ABC transporter C family member 3 (ABCC3), Arabidopsis thaliana

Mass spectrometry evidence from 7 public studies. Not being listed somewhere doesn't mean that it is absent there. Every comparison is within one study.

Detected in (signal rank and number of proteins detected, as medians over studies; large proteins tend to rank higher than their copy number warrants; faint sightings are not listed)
root — no. 3400 of 7100 (2 studies, 3200 to 3500)
whole plant — no. 3300 of 5100 (2 studies, 2200 to 4500)

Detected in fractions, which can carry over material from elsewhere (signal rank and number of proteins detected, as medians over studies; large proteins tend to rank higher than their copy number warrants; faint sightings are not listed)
root, plasma membrane — no. 810 of 4800 (1 study)

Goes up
ciaf1-1 mutant vs wild type Col-0, in leaves of mature rosette of Arabidopsis thaliana: 1.8-fold (n=2)
nitrogen starvation vs control with nitrogen, in Arabidopsis thaliana Col-0 plants: 2.1-fold (n=4)
nitrogen starvation vs control with nitrogen, in atg7 knockout, in Arabidopsis thaliana plants: 2.9-fold (n=4)
nitrogen starvation vs control with nitrogen, in atg8 nine-gene mutant, in Arabidopsis thaliana plants: 6.1-fold (n=4)

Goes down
10 mM KNO3 vs 1 mM KNO3, in nlp7 mutant, in roots of 11-day-old Arabidopsis thaliana seedlings: 2-fold (n=4)
10 mM KNO3 vs 1 mM KNO3, in anac mutant, in roots of 11-day-old Arabidopsis thaliana seedlings: 2.2-fold (n=3)
cycloheximide (24 h) vs no cycloheximide (24 h), wild type, in 15-day-old Arabidopsis thaliana Col-0 seedlings grown on MS agar with 1% sucrose: 2.2-fold (n=5)
48 h phosphate resupply vs continued phosphate starvation, in shoots of Arabidopsis thaliana seedlings: 6.3-fold (n=4)